## DNA topoisomerase 1 (TOP1) in Saccharomyces cerevisiae

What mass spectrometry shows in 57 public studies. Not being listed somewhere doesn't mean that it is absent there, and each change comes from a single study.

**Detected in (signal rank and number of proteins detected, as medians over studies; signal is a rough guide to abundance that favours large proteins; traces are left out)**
cultured cells | no. 1500 of 3600 (48 studies, middle half 1300 to 1900)

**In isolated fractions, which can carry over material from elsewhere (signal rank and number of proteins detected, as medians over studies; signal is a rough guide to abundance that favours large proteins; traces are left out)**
cultured cells, chromatin | no. 42 of 4300 (2 studies, 35 to 50)
cultured cells, nucleus | no. 310 of 3400 (2 studies, 140 to 490)
cultured cells, mitochondria | no. 800 of 3000 (1 study)

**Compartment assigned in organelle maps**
nucleus | yeast cells

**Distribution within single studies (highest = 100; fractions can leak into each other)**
fractions of cultured cells: whole 100, crude membranes 52, ER membranes, Rtn1 immunoisolation 38, carbonate-washed membranes 25
fractions of cultured cells: 12,000 g pellet 100, 24,000 g pellet 83, 6,000 g pellet 81, 78,000 g pellet 64, down to cytosol 2

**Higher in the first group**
wild-type Saccharomyces cerevisiae cells grown in SCD medium; tunicamycin (4 h) vs untreated: 1.6× (n=4)

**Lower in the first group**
Saccharomyces cerevisiae chemostat cultures at dilution rate 0.2 per hour; nitrogen limitation (C/N 50) vs carbon limitation: 1.4× (n=2)
chromatin fraction of alpha-factor G1-arrested Saccharomyces cerevisiae cells; Zeocin vs untreated, in wild-type cells: 3.8× (n=3)
Saccharomyces cerevisiae cells; ethanol vs glucose as carbon source, wild type: 2.2× (n=4)

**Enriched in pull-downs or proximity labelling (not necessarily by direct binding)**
anti-GFP pull-downs from Saccharomyces cerevisiae cells; GFP-Psf2 pull-down vs untagged control, S phase: 1700× (n=3)
anti-GFP pull-downs from Saccharomyces cerevisiae cells; GFP-Psf2 pull-down vs untagged control, hydroxyurea-arrested S phase: 570× (n=3)

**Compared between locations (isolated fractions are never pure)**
Saccharomyces cerevisiae cells expressing Elo3 bait grown in SCD complete medium; Elo3-isolated ER membranes vs whole cell lysate: 2.6× lower (n=3)
Saccharomyces cerevisiae cells expressing Rtn1 bait grown in SCD complete medium; Rtn1-isolated ER membranes vs whole cell lysate: 2.5× lower (n=3)

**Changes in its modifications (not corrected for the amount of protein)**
S14 phosphorylation (P04786): Saccharomyces cerevisiae cells grown in SD medium; 8 days of starvation vs exponential growth, both untreated: 2.1× lower (n=3)
S15 phosphorylation (P04786): Saccharomyces cerevisiae cells grown in synthetic dextrose complete medium; rapamycin for 1 h vs untreated, in npr1 deletion cells: 2× lower (n=3)
S15 phosphorylation (P04786): Saccharomyces cerevisiae wild-type cells grown in synthetic dextrose complete medium; nitrogen starvation vs exponential growth, wild type: 2.4× lower (n=6)
S24 phosphorylation (P04786): Saccharomyces cerevisiae wild-type cells grown in synthetic dextrose complete medium; nitrogen starvation vs exponential growth, wild type: 2× lower (n=6)
S49 phosphorylation (P04786): Saccharomyces cerevisiae BY4741 cells; starvation vs exponential growth: 2.1× lower (n=2)
S76 phosphorylation (P04786): Saccharomyces cerevisiae BY4741 cells; starvation vs exponential growth: 3.5× lower (n=2)